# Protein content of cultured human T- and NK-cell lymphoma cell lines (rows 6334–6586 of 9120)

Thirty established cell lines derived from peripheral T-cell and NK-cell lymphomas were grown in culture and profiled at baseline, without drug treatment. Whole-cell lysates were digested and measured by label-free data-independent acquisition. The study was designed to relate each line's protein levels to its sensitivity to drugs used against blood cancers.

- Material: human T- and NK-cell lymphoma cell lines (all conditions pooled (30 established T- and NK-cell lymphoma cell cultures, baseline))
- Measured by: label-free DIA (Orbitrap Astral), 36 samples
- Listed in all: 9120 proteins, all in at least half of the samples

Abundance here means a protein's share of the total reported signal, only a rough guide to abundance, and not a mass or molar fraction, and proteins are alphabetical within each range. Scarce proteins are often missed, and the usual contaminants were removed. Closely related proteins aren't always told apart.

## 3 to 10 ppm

| gene name | protein name |
| --- | --- |
| ABCC1 | Multidrug resistance-associated protein 1 |
| ABHD13 | Protein ABHD13 |
| ACCS | 1-aminocyclopropane-1-carboxylate synthase-like protein 1 |
| ALMS1 | Centrosome-associated protein ALMS1 |
| ANAPC16 | Anaphase-promoting complex subunit 16 |
| ANKRD39 | Ankyrin repeat domain-containing protein 39 |
| ANKRD49 | Ankyrin repeat domain-containing protein 49 |
| AP3S2 | AP-3 complex subunit sigma-2 |
| APOL1 | Apolipoprotein L1 |
| ARHGAP26 | Rho GTPase-activating protein 26 |
| ARHGEF12 | Rho guanine nucleotide exchange factor 12 |
| ARID1B | AT-rich interactive domain-containing protein 1B |
| ARMC9 | LisH domain-containing protein ARMC9 |
| ASNSD1 | Asparagine synthetase domain-containing protein 1 |
| ATAD3A | ATPase family AAA domain-containing protein 3A |
| ATCAY | Caytaxin |
| ATF7 | Cyclic AMP-dependent transcription factor ATF-7 |
| ATP11B | Phospholipid-transporting ATPase IF |
| ATP1B1 | Sodium/potassium-transporting ATPase subunit beta-1 |
| ATXN1L | Ataxin-1-like |
| B3GALT6 | Beta-1,3-galactosyltransferase 6 |
| B4GALT2 | Beta-1,4-galactosyltransferase 2 |
| BAD | Bcl2-associated agonist of cell death |
| BET1 | BET1 homolog |
| BMI1 | Polycomb complex protein BMI-1 |
| BPTF | Nucleosome-remodeling factor subunit BPTF |
| BTBD10 | BTB/POZ domain-containing protein 10 |
| CCDC186 | Coiled-coil domain-containing protein 186 |
| CD82 | CD82 antigen |
| CDC42BPB | Serine/threonine-protein kinase MRCK beta |
| CDIPT | CDP-diacylglycerol--inositol 3-phosphatidyltransferase |
| CDON | Cell adhesion molecule-related/down-regulated by oncogenes |
| CENATAC | Centrosomal AT-AC splicing factor |
| CENPQ | Centromere protein Q |
| CENPS | Centromere protein S |
| CEP72 | Centrosomal protein of 72 kDa |
| CFI | Complement factor I |
| CFL2 | Cofilin-2 |
| CHD2 | Chromodomain-helicase-DNA-binding protein 2 |
| CHD9 | Chromodomain-helicase-DNA-binding protein 9 |
| CHKA | Choline kinase alpha |
| CIB1 | Calcium and integrin-binding protein 1 |
| CLCC1 | Chloride channel CLIC-like protein 1 |
| CMPK2 | UMP-CMP kinase 2, mitochondrial |
| CNTNAP5 | Contactin-associated protein-like 5 |
| COQ10B | Coenzyme Q-binding protein COQ10 homolog B, mitochondrial |
| CORO1B | Coronin-1B |
| CRADD | Death domain-containing protein CRADD |
| CRTC1 | CREB-regulated transcription coactivator 1 |
| CRTC3 | CREB-regulated transcription coactivator 3 |
| CXCR4 | C-X-C chemokine receptor type 4 |
| DAPP1 | Dual adapter for phosphotyrosine and 3-phosphotyrosine and 3-phosphoinositide |
| DCAF4 | DDB1- and CUL4-associated factor 4 |
| DDX11 | ATP-dependent DNA helicase DDX11 |
| DDX43 | Probable ATP-dependent RNA helicase DDX43 |
| DENND3 | DENN domain-containing protein 3 |
| DHRS2 | Dehydrogenase/reductase SDR family member 2, mitochondrial |
| DMWD | Dystrophia myotonica WD repeat-containing protein |
| DNAH1 | Dynein axonemal heavy chain 1 |
| DNAJC19 | Mitochondrial import inner membrane translocase subunit TIM14 |
| DOP1B | Protein DOP1B |
| DSP | Desmoplakin |
| EEIG2 | EEIG family member 2 |
| EID2 | EP300-interacting inhibitor of differentiation 2 |
| ELK1 | ETS domain-containing protein Elk-1 |
| EMP3 | Epithelial membrane protein 3 |
| ENGASE | Cytosolic endo-beta-N-acetylglucosaminidase |
| FAM120C | Constitutive coactivator of PPAR-gamma-like protein 2 |
| FAM210A | Protein FAM210A |
| FAM222B | Protein FAM222B |
| FANCL | E3 ubiquitin-protein ligase FANCL |
| FANCM | Fanconi anemia group M protein |
| FBXL19 | F-box/LRR-repeat protein 19 |
| FEZ2 | Fasciculation and elongation protein zeta-2 |
| FNIP1 | Folliculin-interacting protein 1 |
| FOXJ2 | Forkhead box protein J2 |
| FOXN2 | Forkhead box protein N2 |
| FYTTD1 | UAP56-interacting factor |
| GANC | Neutral alpha-glucosidase C |
| GDPGP1 | GDP-D-glucose phosphorylase 1 |
| GLRX2 | Glutaredoxin-2, mitochondrial |
| GPR107 | Protein GPR107 |
| GTF3C6 | General transcription factor 3C polypeptide 6 |
| GTPBP2 | GTP-binding protein 2 |
| GZMA | Granzyme A |
| H2AB2 | Histone H2A-Bbd type 2/3 |
| HDAC5 | Histone deacetylase 5 |
| HEATR5A | HEAT repeat-containing protein 5A |
| HERC6 | Probable E3 ubiquitin-protein ligase HERC6 |
| HOOK2 | Protein Hook homolog 2 |
| HPS1 | BLOC-3 complex member HPS1 |
| HSPA1L | Heat shock 70 kDa protein 1-like |
| HSPBAP1 | HSPB1-associated protein 1 |
| ID1 | DNA-binding protein inhibitor ID-1 |
| IFIT3 | Interferon-induced protein with tetratricopeptide repeats 3 |
| IP6K2 | Inositol hexakisphosphate kinase 2 |
| IQGAP3 | Ras GTPase-activating-like protein IQGAP3 |
| JSRP1 | Junctional sarcoplasmic reticulum protein 1 |
| KAT6B | Histone acetyltransferase KAT6B |
| KATNBL1 | KATNB1-like protein 1 |
| KDM4C | Lysine-specific demethylase 4C |
| KDM6A | Lysine-specific demethylase 6A |
| KIAA1217 | Sickle tail protein homolog |
| KLF16 | Krueppel-like factor 16 |
| KLHL18 | Kelch-like protein 18 |
| KLHL42 | Kelch-like protein 42 |
| KMT2D | Histone-lysine N-methyltransferase 2D |
| KXD1 | KxDL motif-containing protein 1 |
| L3HYPDH | Trans-3-hydroxy-L-proline dehydratase |
| LATS1 | Serine/threonine-protein kinase LATS1 |
| LIN54 | Protein lin-54 homolog |
| LRRC45 | Leucine-rich repeat-containing protein 45 |
| LZTFL1 | Leucine zipper transcription factor-like protein 1 |
| MACO1 | Macoilin |
| MAN1B1 | Endoplasmic reticulum mannosyl-oligosaccharide 1,2-alpha-mannosidase |
| MAP3K1 | Mitogen-activated protein kinase kinase kinase 1 |
| MAP3K8 | Mitogen-activated protein kinase kinase kinase 8 |
| MAP4K2 | Mitogen-activated protein kinase kinase kinase kinase 2 |
| MAPK4 | Mitogen-activated protein kinase 4 |
| MAPKAPK5 | MAP kinase-activated protein kinase 5 |
| MBNL3 | Muscleblind-like protein 3 |
| MDM1 | Nuclear protein MDM1 |
| MED7 | Mediator of RNA polymerase II transcription subunit 7 |
| MEF2A | Myocyte-specific enhancer factor 2A |
| MGMT | Methylated-DNA--protein-cysteine methyltransferase |
| MICALL1 | MICAL-like protein 1 |
| MIER3 | Mesoderm induction early response protein 3 |
| MINDY1 | Ubiquitin carboxyl-terminal hydrolase MINDY-1 |
| MKNK2 | MAP kinase-interacting serine/threonine-protein kinase 2 |
| MLH3 | DNA mismatch repair protein Mlh3 |
| MLLT10 | Protein AF-10 |
| MLLT3 | Protein AF-9 |
| MLLT6 | Protein AF-17 |
| MT1E | Metallothionein-1E |
| MTBP | Mdm2-binding protein |
| MTMR10 | Myotubularin-related protein 10 |
| MUS81 | Structure-specific endonuclease subunit MUS81 |
| MYBL2 | Myb-related protein B |
| NAA40 | N-alpha-acetyltransferase 40 |
| NCS1 | Neuronal calcium sensor 1 |
| NDUFB4 | NADH dehydrogenase [ubiquinone] 1 beta subcomplex subunit 4 |
| NEK1 | Serine/threonine-protein kinase Nek1 |
| NEK4 | Serine/threonine-protein kinase Nek4 |
| NHERF2 | Na(+)/H(+) exchange regulatory cofactor NHE-RF2 |
| NIPSNAP3A | Protein NipSnap homolog 3A |
| NKIRAS1 | NF-kappa-B inhibitor-interacting Ras-like protein 1 |
| NMT2 | Glycylpeptide N-tetradecanoyltransferase 2 |
| OAS1 | 2'-5'-oligoadenylate synthase 1 |
| OGFOD3 | 2-oxoglutarate and iron-dependent oxygenase domain-containing protein 3 |
| OPLAH | 5-oxoprolinase |
| ORC1 | Origin recognition complex subunit 1 |
| PARD6B | Partitioning defective 6 homolog beta |
| PCMTD1 | Protein-L-isoaspartate O-methyltransferase domain-containing protein 1 |
| PDCD7 | Programmed cell death protein 7 |
| PEX3 | Peroxisomal biogenesis factor 3 |
| PHACTR4 | Phosphatase and actin regulator 4 |
| PIBF1 | Progesterone-induced-blocking factor 1 |
| PJA1 | E3 ubiquitin-protein ligase Praja-1 |
| PLEKHA3 | Pleckstrin homology domain-containing family A member 3 |
| POF1B | Protein POF1B |
| POLH | DNA polymerase eta |
| POLR1H | DNA-directed RNA polymerase I subunit RPA12 |
| PPFIBP2 | Liprin-beta-2 |
| PPP1R13L | RelA-associated inhibitor |
| PRKCQ | Protein kinase C theta type |
| PRR12 | Proline-rich protein 12 |
| PSEN1 | Presenilin-1 |
| PTDSS2 | Phosphatidylserine synthase 2 |
| PTRH1 | Peptidyl-tRNA hydrolase |
| PWWP2A | PWWP domain-containing protein 2A |
| Q1RMK2 | (Bos taurus) IGHM protein |
| QPCTL | Glutaminyl-peptide cyclotransferase-like protein |
| RCE1 | CAAX prenyl protease 2 |
| RFWD3 | E3 ubiquitin-protein ligase RFWD3 |
| RGS18 | Regulator of G-protein signaling 18 |
| RHOF | Rho-related GTP-binding protein RhoF |
| RNASEL | 2-5A-dependent ribonuclease |
| RNF187 | E3 ubiquitin-protein ligase RNF187 |
| RNF41 | E3 ubiquitin-protein ligase NRDP1 |
| RPUSD1 | RNA pseudouridylate synthase domain-containing protein 1 |
| RRP36 | Ribosomal RNA processing protein 36 homolog |
| RUFY3 | Protein RUFY3 |
| SAPCD2 | Suppressor APC domain-containing protein 2 |
| SCAI | Protein SCAI |
| SCAND1 | SCAN domain-containing protein 1 |
| SCD5 | Stearoyl-CoA desaturase 5 |
| SCO2 | Protein SCO2 homolog, mitochondrial |
| SDHAF1 | Succinate dehydrogenase assembly factor 1, mitochondrial |
| SGSH | N-sulphoglucosamine sulphohydrolase |
| SGSM3 | Small G protein signaling modulator 3 |
| SH3BP5L | SH3 domain-binding protein 5-like |
| SIK2 | Serine/threonine-protein kinase SIK2 |
| SIT1 | Signaling threshold-regulating transmembrane adapter 1 |
| SLC25A22 | Mitochondrial glutamate carrier 1 |
| SLC30A9 | Proton-coupled zinc antiporter SLC30A9, mitochondrial |
| SLC33A1 | Acetyl-coenzyme A transporter 1 |
| SLC35F2 | Solute carrier family 35 member F2 |
| SLC38A10 | Solute carrier family 38 member 10 |
| SLC38A2 | Sodium-coupled neutral amino acid symporter 2 |
| SLC39A1 | Zinc transporter ZIP1 |
| SLC39A3 | Zinc transporter ZIP3 |
| SLC39A8 | Metal cation symporter ZIP8 |
| SLC6A6 | Sodium- and chloride-dependent taurine transporter |
| SMIM26 | Small integral membrane protein 26 |
| SPOP | Speckle-type POZ protein |
| SPTA1 | Spectrin alpha chain, erythrocytic 1 |
| SREBF1 | Sterol regulatory element-binding protein 1 |
| SRF | Serum response factor |
| STXBP5 | Syntaxin-binding protein 5 |
| SVBP | Small vasohibin-binding protein |
| SYT4 | Synaptotagmin-4 |
| TAF1A | TATA box-binding protein-associated factor RNA polymerase I subunit A |
| TAF3 | Transcription initiation factor TFIID subunit 3 |
| TASOR2 | Protein TASOR 2 |
| TBC1D10C | Carabin |
| TBC1D31 | TBC1 domain family member 31 |
| TBC1D7 | TBC1 domain family member 7 |
| TCF12 | Transcription factor 12 |
| TDO2 | Tryptophan 2,3-dioxygenase |
| TECPR1 | Tectonin beta-propeller repeat-containing protein 1 |
| TEP1 | Telomerase protein component 1 |
| TICAM1 | TIR domain-containing adapter molecule 1 |
| TMEM131 | Transmembrane protein 131 |
| TMEM131L | Transmembrane protein 131-like |
| TMEM161A | Transmembrane protein 161A |
| TMEM258 | Dolichyl-diphosphooligosaccharide--protein glycosyltransferase subunit TMEM258 |
| TMEM59 | Transmembrane protein 59 |
| TMEM9B | Transmembrane protein 9B |
| TNFRSF10B | Tumor necrosis factor receptor superfamily member 10B |
| TP63 | Tumor protein 63 |
| TRDMT1 | tRNA (cytosine(38)-C(5))-methyltransferase |
| TRIM41 | E3 ubiquitin-protein ligase TRIM41 |
| TRIM68 | E3 ubiquitin-protein ligase TRIM68 |
| TRPV2 | Transient receptor potential cation channel subfamily V member 2 |
| TYSND1 | Peroxisomal leader peptide-processing protease |
| TYW1 | S-adenosyl-L-methionine-dependent tRNA 4-demethylwyosine synthase TYW1 |
| UBAC2 | Ubiquitin-associated domain-containing protein 2 |
| UBOX5 | RING finger protein 37 |
| UGCG | Ceramide glucosyltransferase |
| UQCR10 | Cytochrome b-c1 complex subunit 9 |
| UQCRQ | Cytochrome b-c1 complex subunit 8 |
| USP37 | Ubiquitin carboxyl-terminal hydrolase 37 |
| USP54 | Ubiquitin carboxyl-terminal hydrolase 54 |
| VPS37C | Vacuolar protein sorting-associated protein 37C |
| WASL | Actin nucleation-promoting factor WASL |
| WDR81 | WD repeat-containing protein 81 |
| WNT5A | Protein Wnt-5a |
| WSB1 | WD repeat and SOCS box-containing protein 1 |
| WWOX | WW domain-containing oxidoreductase |
| ZKSCAN8 | Zinc finger protein with KRAB and SCAN domains 8 |
| ZNF316 | Zinc finger protein 316 |
| ZNF668 | Zinc finger protein 668 |
| ZNRF2 | E3 ubiquitin-protein ligase ZNRF2 |